Title: Zea mays ndhH NAD(P)H-quinone oxidoreductase subunit H, chloroplastic [P25709]

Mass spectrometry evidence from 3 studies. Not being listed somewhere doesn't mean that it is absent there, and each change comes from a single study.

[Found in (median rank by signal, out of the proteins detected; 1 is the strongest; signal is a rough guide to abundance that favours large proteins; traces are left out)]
leaf [no. 360 of 1400 (2 studies, 160 to 570)]

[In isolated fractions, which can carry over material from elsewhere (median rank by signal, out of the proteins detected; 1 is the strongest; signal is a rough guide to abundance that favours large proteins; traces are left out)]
leaf, depleted of abundant proteins [no. 460 of 2100 (1 study)]

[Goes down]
drought (10 days) vs well-watered, in inbred B73, in RuBisCO-depleted leaf extracts of maize inbred B73: 1.8× (n=3)
PEG osmotic stress vs control in tolerant line, in leaves of popcorn maize seedlings of the osmotic-tolerant inbred line 1824-2: 8.3× (n=3)
PEG osmotic stress vs control in sensitive line, in leaves of popcorn maize seedlings of the osmotic-sensitive inbred line 1877-3: 13× (n=3)